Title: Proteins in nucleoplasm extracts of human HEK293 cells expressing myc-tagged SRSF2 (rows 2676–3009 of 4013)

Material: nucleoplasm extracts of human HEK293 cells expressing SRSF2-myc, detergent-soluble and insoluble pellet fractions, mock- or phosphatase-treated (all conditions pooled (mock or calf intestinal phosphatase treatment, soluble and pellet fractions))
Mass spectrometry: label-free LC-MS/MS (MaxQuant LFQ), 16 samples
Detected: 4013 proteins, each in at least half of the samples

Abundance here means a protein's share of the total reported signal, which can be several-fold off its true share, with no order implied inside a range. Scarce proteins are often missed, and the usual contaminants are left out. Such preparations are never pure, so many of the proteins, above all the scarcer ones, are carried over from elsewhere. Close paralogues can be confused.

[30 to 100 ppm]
gene_name,protein_name
AAAS,Aladin
ACO1,Cytoplasmic aconitate hydratase
ACOT8,Acyl-coenzyme A thioesterase 8
ACP2,Lysosomal acid phosphatase
ACSF3,"Malonate--CoA ligase ACSF3, mitochondrial"
ACSS1,"Acetyl-coenzyme A synthetase 2-like, mitochondrial"
ACTR8,Actin-related protein 8
ADI1,Acireductone dioxygenase
AGL,Glycogen debranching enzyme
AGO2,Protein argonaute-2
AGPAT1,1-acyl-sn-glycerol-3-phosphate acyltransferase alpha
AHCTF1,Protein ELYS
ALDH4A1,"Delta-1-pyrroline-5-carboxylate dehydrogenase, mitochondrial"
ALKBH1,Nucleic acid dioxygenase ALKBH1
ANGEL2,Protein angel homolog 2
ANTXR1,Anthrax toxin receptor 1
ANXA5,Annexin A5
AP2-associated,Uncharacterized protein FLJ45252
APC,Adenomatous polyposis coli protein
APOBEC3C/APOBEC3F/APOBEC3D,DNA dC->dU-editing enzyme APOBEC-3C
APTX,Aprataxin
ARHGAP1,Rho GTPase-activating protein 1
ARHGEF33,Rho guanine nucleotide exchange factor 33
ARID1B,AT-rich interactive domain-containing protein 1B
ARIH1,E3 ubiquitin-protein ligase ARIH1
ARL1,ADP-ribosylation factor-like protein 1
ARL2,ADP-ribosylation factor-like protein 2
ARL3,ADP-ribosylation factor-like protein 3
ARMT1,Damage-control phosphatase ARMT1
ATF2,Cyclic AMP-dependent transcription factor ATF-2
ATG3,Ubiquitin-like-conjugating enzyme ATG3
ATL3,Atlastin-3
ATP11C,Phospholipid-transporting ATPase IG
ATP13A1,Endoplasmic reticulum transmembrane helix translocase
ATP1B1,Sodium/potassium-transporting ATPase subunit beta-1
ATP5MK,"ATP synthase F(0) complex subunit k, mitochondrial"
ATP6V1C1,V-type proton ATPase subunit C 1
ATPAF2,ATP synthase mitochondrial F1 complex assembly factor 2
AURKA,Aurora kinase A
B3GLCT,"Beta-1,3-glucosyltransferase"
BAG4,BAG family molecular chaperone regulator 4
BAG6,Large proline-rich protein BAG6
BANP,Protein BANP
BASP1,Brain acid soluble protein 1
BEND3,BEN domain-containing protein 3
BIN1,Myc box-dependent-interacting protein 1
BLM,RecQ-like DNA helicase BLM
BORCS5,BLOC-1-related complex subunit 5
BPHL,Serine hydrolase BPHL
C12orf57,Protein C10
CAB39,Calcium-binding protein 39
CABIN1,Calcineurin-binding protein cabin-1
CAMK2G,Calcium/calmodulin-dependent protein kinase type II subunit gamma
CASK,Peripheral plasma membrane protein CASK
CBFB,Core-binding factor subunit beta
CBX8,Chromobox protein homolog 8
CCDC137,Coiled-coil domain-containing protein 137
CCDC6,Coiled-coil domain-containing protein 6
CDC42EP1,Cdc42 effector protein 1
CDCA3,Cell division cycle-associated protein 3
CDK8/CDK19,Cyclin-dependent kinase 8
CECR2,Chromatin remodeling regulator CECR2
CEPT1,Choline/ethanolaminephosphotransferase 1
CERS2,Ceramide synthase 2
CHD1,Chromodomain-helicase-DNA-binding protein 1
CHD3,Chromodomain-helicase-DNA-binding protein 3
CHP1,Calcineurin B homologous protein 1
CIAO1,Probable cytosolic iron-sulfur protein assembly protein CIAO1
CLCC1,Chloride channel CLIC-like protein 1
CLCN7,H(+)/Cl(-) exchange transporter 7
CMTR1,Cap-specific mRNA (nucleoside-2'-O-)-methyltransferase 1
CPNE1,Copine-1
CPT1A,"Carnitine O-palmitoyltransferase 1, liver isoform"
CUL2,Cullin-2
CWF19L1,CWF19-like protein 1
CXXC1,CXXC-type zinc finger protein 1
CYP20A1,Cytochrome P450 20A1
DDI2,Protein DDI1 homolog 2
DDX55,ATP-dependent RNA helicase DDX55
DERL1,Derlin-1
DHX40,Probable ATP-dependent RNA helicase DHX40
DIAPH1,Protein diaphanous homolog 1
DNAJC1,DnaJ homolog subfamily C member 1
DPP3,Dipeptidyl peptidase 3
ECE1,Endothelin-converting enzyme 1
EED,Polycomb protein EED
EGLN1,Egl nine homolog 1
EHHADH,Peroxisomal bifunctional enzyme
EIF2B3,Translation initiation factor eIF2B subunit gamma
ELF2,ETS-related transcription factor Elf-2
EMSY,BRCA2-interacting transcriptional repressor EMSY
ENPP1,Ectonucleotide pyrophosphatase/phosphodiesterase family member 1
EPS15,Epidermal growth factor receptor substrate 15
ERCC3,General transcription and DNA repair factor IIH helicase/translocase subunit XPB
ERLIN1,Erlin-1
ESF1,ESF1 homolog
ETHE1,"Persulfide dioxygenase ETHE1, mitochondrial"
EXOC2,Exocyst complex component 2
EYA3,Protein phosphatase EYA3
FAM133B/FAM133A,Protein FAM133B
FARS2,"Phenylalanine--tRNA ligase, mitochondrial"
FASTKD5,"FAST kinase domain-containing protein 5, mitochondrial"
FLAD1,FAD synthase
FNDC3A,Fibronectin type-III domain-containing protein 3A
FUCA1,Tissue alpha-L-fucosidase
FUCA2,Plasma alpha-L-fucosidase
FYTTD1,UAP56-interacting factor
GCAT,"2-amino-3-ketobutyrate coenzyme A ligase, mitochondrial"
GLUL,Glutamine synthetase
GMEB2,Glucocorticoid modulatory element-binding protein 2
GNL3L,Guanine nucleotide-binding protein-like 3-like protein
GOLGA5,Golgin subfamily A member 5
GOLPH3,Golgi phosphoprotein 3
GON7,EKC/KEOPS complex subunit GON7
GSK3A,Glycogen synthase kinase-3 alpha
GTF2B,Transcription initiation factor IIB
GTPBP3,"5-taurinomethyluridine-[tRNA] synthase subunit GTPB3, mitochondrial"
HACL1,2-hydroxyacyl-CoA lyase 1
HAGH,"Hydroxyacylglutathione hydrolase, mitochondrial"
HAX1,HCLS1-associated protein X-1
HDAC6,Protein deacetylase HDAC6
HDHD3,Haloacid dehalogenase-like hydrolase domain-containing protein 3
HEBP2,Heme-binding protein 2
HK2,Hexokinase-2
HLA-C,"HLA class I histocompatibility antigen, C alpha chain"
HMGCL,"Hydroxymethylglutaryl-CoA lyase, mitochondrial"
HYCC1,Hyccin
INO80,Chromatin-remodeling ATPase INO80
INTS4,Integrator complex subunit 4
INTS7,Integrator complex subunit 7
INTS8,Integrator complex subunit 8
ISOC2,Isochorismatase domain-containing protein 2
JMJD6,Bifunctional arginine demethylase and lysyl-hydroxylase JMJD6
KAT14,Cysteine-rich protein 2-binding protein
KCTD3,BTB/POZ domain-containing protein KCTD3
KCTD5,BTB/POZ domain-containing protein KCTD5
KDM3B,Lysine-specific demethylase 3B
KIAA1191,Putative monooxygenase p33MONOX
KIAA2013,Uncharacterized protein KIAA2013
KIF20A,Kinesin-like protein KIF20A
KIFC1,Kinesin-like protein KIFC1
KLHDC4,Kelch domain-containing protein 4
KMT2A,Histone-lysine N-methyltransferase 2A
KYAT3,Kynurenine--oxoglutarate transaminase 3
LANCL1,Glutathione S-transferase LANCL1
LCLAT1,Lysocardiolipin acyltransferase 1
LDB1/LDB2,LIM domain-binding protein 1
LEMD3,Inner nuclear membrane protein Man1
LIN28B,Protein lin-28 homolog B
LMBRD1,Lysosomal cobalamin transport escort protein LMBD1
LMF2,Lipase maturation factor 2
LNPK,Endoplasmic reticulum junction formation protein lunapark
LRRFIP1,Leucine-rich repeat flightless-interacting protein 1
LSM1,U6 snRNA-associated Sm-like protein LSm1
MARS2,"Methionine--tRNA ligase, mitochondrial"
MAVS,Mitochondrial antiviral-signaling protein
MBIP,MAP3K12-binding inhibitory protein 1
MBOAT7,Membrane-bound acylglycerophosphatidylinositol O-acyltransferase MBOAT7
MCMBP,Mini-chromosome maintenance complex-binding protein
MEAF6,Chromatin modification-related protein MEAF6
MECR,"Enoyl-[acyl-carrier-protein] reductase, mitochondrial"
MED12,Mediator of RNA polymerase II transcription subunit 12
MED18,Mediator of RNA polymerase II transcription subunit 18
MED24,Mediator of RNA polymerase II transcription subunit 24
MED29,Mediator of RNA polymerase II transcription subunit 29
MGARP,Protein MGARP
MIA2,Melanoma inhibitory activity protein 2
MLF2,Myeloid leukemia factor 2
MOCS1,Molybdenum cofactor biosynthesis protein 1
MORC3,MORC family CW-type zinc finger protein 3
MOV10,Helicase MOV-10
MPP2,MAGUK p55 subfamily member 2
MRPL15,Large ribosomal subunit protein uL15m
MRPL18,Large ribosomal subunit protein uL18m
MRPL20,Large ribosomal subunit protein bL20m
MRPL47,Large ribosomal subunit protein uL29m
MSL1,Male-specific lethal 1 homolog
MTCH2,Mitochondrial carrier homolog 2
MTERF3,"Transcription termination factor 3, mitochondrial"
MTG1,Mitochondrial ribosome-associated GTPase 1
MYEF2,Myelin expression factor 2
NAA25,"N-alpha-acetyltransferase 25, NatB auxiliary subunit"
NAE1,NEDD8-activating enzyme E1 regulatory subunit
NAXE,NAD(P)H-hydrate epimerase
NDRG1,Protein NDRG1
NDRG3,Protein NDRG3
NDUFA10,"NADH dehydrogenase [ubiquinone] 1 alpha subcomplex subunit 10, mitochondrial"
NDUFB9,NADH dehydrogenase [ubiquinone] 1 beta subcomplex subunit 9
NDUFS5,NADH dehydrogenase [ubiquinone] iron-sulfur protein 5
NDUFS8,"NADH dehydrogenase [ubiquinone] iron-sulfur protein 8, mitochondrial"
NEDD4/NEDD4L,E3 ubiquitin-protein ligase NEDD4
NEPRO,Nucleolus and neural progenitor protein
NFRKB,Nuclear factor related to kappa-B-binding protein
NIPBL,Nipped-B-like protein
NMD3,60S ribosomal export protein NMD3
NR2C2,Nuclear receptor subfamily 2 group C member 2
NSD1,"Histone-lysine N-methyltransferase, H3 lysine-36 specific"
NSD3,Histone-lysine N-methyltransferase NSD3
NSMCE4A,Non-structural maintenance of chromosomes element 4 homolog A
NT5C2,Cytosolic purine 5'-nucleotidase
NUP133,Nuclear pore complex protein Nup133
NUP85,Nuclear pore complex protein Nup85
OCIAD1,OCIA domain-containing protein 1
OCRL,Inositol polyphosphate 5-phosphatase OCRL
OGFOD1,Prolyl 3-hydroxylase OGFOD1
OXA1L,Mitochondrial inner membrane protein OXA1L
OXLD1,Oxidoreductase-like domain-containing protein 1
PALS1,Protein PALS1
PBDC1,Protein PBDC1
PCCA,"Propionyl-CoA carboxylase alpha chain, mitochondrial"
PCCB,"Propionyl-CoA carboxylase beta chain, mitochondrial"
PCGF6,Polycomb group RING finger protein 6
PCID2,PCI domain-containing protein 2
PDCD2L,Programmed cell death protein 2-like
PDCD6,Programmed cell death protein 6
PDK2,"[Pyruvate dehydrogenase (acetyl-transferring)] kinase isozyme 2, mitochondrial"
PDP1,"[Pyruvate dehydrogenase [acetyl-transferring]]-phosphatase 1, mitochondrial"
PFKL,"ATP-dependent 6-phosphofructokinase, liver type"
PFKM,"ATP-dependent 6-phosphofructokinase, muscle type"
PHF23,PHD finger protein 23
PIGK,GPI-anchor transamidase
PIH1D1,PIH1 domain-containing protein 1
PIP4K2C,Phosphatidylinositol 5-phosphate 4-kinase type-2 gamma
PLBD2,Putative phospholipase B-like 2
PLEKHA5,Pleckstrin homology domain-containing family A member 5
PLIN3,Perilipin-3
PLK1,Serine/threonine-protein kinase PLK1
PM20D2,Xaa-Arg dipeptidase
POGLUT2,Protein O-glucosyltransferase 2
POGLUT3,Protein O-glucosyltransferase 3
POLA1,DNA polymerase alpha catalytic subunit
POLD2,DNA polymerase delta subunit 2
POLE4,DNA polymerase epsilon subunit 4
POLR2C,DNA-directed RNA polymerase II subunit RPB3
POLR2G,DNA-directed RNA polymerase II subunit RPB7
POLR2J/POLR2J3/POLR2J2,DNA-directed RNA polymerase II subunit RPB11-a
POU2F1,"POU domain, class 2, transcription factor 1"
PPAN,Suppressor of SWI4 1 homolog
PPM1F,Protein phosphatase 1F
PPP2R1B,Serine/threonine-protein phosphatase 2A 65 kDa regulatory subunit A beta isoform
PPP2R5D,Serine/threonine-protein phosphatase 2A 56 kDa regulatory subunit delta isoform
PRR12,Proline-rich protein 12
PSME2,Proteasome activator complex subunit 2
PUS7,Pseudouridylate synthase 7 homolog
QSOX2,Sulfhydryl oxidase 2
RAB11FIP5,Rab11 family-interacting protein 5
RAB13,Ras-related protein Rab-13
RARS2,"Probable arginine--tRNA ligase, mitochondrial"
RBM12B,RNA-binding protein 12B
REEP5,Receptor expression-enhancing protein 5
REXO2,"Oligoribonuclease, mitochondrial"
Ribosome,Ribosome biogenesis protein NSA2 homolog
RINT1,RAD50-interacting protein 1
RNF138,E3 ubiquitin-protein ligase RNF138
ROCK1,Rho-associated protein kinase 1
RPF2,Ribosome production factor 2 homolog
RPIA,Ribose-5-phosphate isomerase
RRAGA/RRAGB,Ras-related GTP-binding protein A
RRAGC,Ras-related GTP-binding protein C
RSAD1,"Radical S-adenosyl methionine domain-containing protein 1, mitochondrial"
RTF1,RNA polymerase-associated protein RTF1 homolog
RTF2,Replication termination factor 2
RUFY1,RUN and FYVE domain-containing protein 1
SALL1,Sal-like protein 1
SEC11A/SEC11B,Signal peptidase complex catalytic subunit SEC11A
SEC23IP,SEC23-interacting protein
SHOC2,Leucine-rich repeat protein SHOC-2
SLC25A24,Mitochondrial adenyl nucleotide antiporter SLC25A24
SLC4A2,Anion exchange protein 2
SLK,STE20-like serine/threonine-protein kinase
SMAD4,Mothers against decapentaplegic homolog 4
SMPDL3B,Acid sphingomyelinase-like phosphodiesterase 3b
SNIP1,Smad nuclear-interacting protein 1
SNX1,Sorting nexin-1
SORT1,Sortilin
SPINDOC,Spindlin interactor and repressor of chromatin-binding protein
SPR,Sepiapterin reductase
STAMBP,STAM-binding protein
STK24,Serine/threonine-protein kinase 24
STRN,Striatin
STRN3,Striatin-3
STX16,Syntaxin-16
STXBP1,Syntaxin-binding protein 1
SULT1A2/SULT1A1,Sulfotransferase 1A2
TADA1,Transcriptional adapter 1
TAF1,Transcription initiation factor TFIID subunit 1
TAF3,Transcription initiation factor TFIID subunit 3
TAF5L,TAF5-like RNA polymerase II p300/CBP-associated factor-associated factor 65 kDa subunit 5L
TAF6L,TAF6-like RNA polymerase II p300/CBP-associated factor-associated factor 65 kDa subunit 6L
TAF9,Transcription initiation factor TFIID subunit 9
TATDN1,Deoxyribonuclease TATDN1
TBC1D10A,TBC1 domain family member 10A
TBC1D10B,TBC1 domain family member 10B
TBCE,Tubulin-specific chaperone E
TBP/TBPL2,TATA-box-binding protein
TEFM,"Transcription elongation factor, mitochondrial"
TFPT,TCF3 fusion partner
THEM6,Protein THEM6
THG1L,Probable tRNA(His) guanylyltransferase
TIMM50,Mitochondrial import inner membrane translocase subunit TIM50
TMCO1,Calcium load-activated calcium channel
TMEM245,Transmembrane protein 245
TMLHE,"Trimethyllysine dioxygenase, mitochondrial"
TRAPPC3,Trafficking protein particle complex subunit 3
TRIP12,E3 ubiquitin-protein ligase TRIP12
TRIP4,Activating signal cointegrator 1
TRMT6,tRNA (adenine(58)-N(1))-methyltransferase non-catalytic subunit TRM6
TRMT61A,tRNA (adenine(58)-N(1))-methyltransferase catalytic subunit TRMT61A
TRNT1,"CCA tRNA nucleotidyltransferase 1, mitochondrial"
TUBB6,Tubulin beta-6 chain
TWF1,Twinfilin-1
TWNK,Twinkle mtDNA helicase
UBE2K,Ubiquitin-conjugating enzyme E2 K
UNC45A,Protein unc-45 homolog A
UNK,RING finger protein unkempt homolog
UTP15,U3 small nucleolar RNA-associated protein 15 homolog
UTP4,U3 small nucleolar RNA-associated protein 4 homolog
VASP,Vasodilator-stimulated phosphoprotein
VPS16,Vacuolar protein sorting-associated protein 16 homolog
VTI1A,Vesicle transport through interaction with t-SNAREs homolog 1A
WAC,WW domain-containing adapter protein with coiled-coil
WBP4,WW domain-binding protein 4
WDR6,tRNA (34-2'-O)-methyltransferase regulator WDR6
WFS1,Wolframin
YJU2,Splicing factor YJU2
ZBTB10,Zinc finger and BTB domain-containing protein 10
ZC3HC1,Zinc finger C3HC-type protein 1
ZHX3,Zinc fingers and homeoboxes protein 3
ZMYM2,Zinc finger MYM-type protein 2
ZNF281,Zinc finger protein 281
ZNF362,Zinc finger protein 362
ZNF428,Zinc finger protein 428
ZNF622,Cytoplasmic 60S subunit biogenesis factor ZNF622
ZNF768,Zinc finger protein 768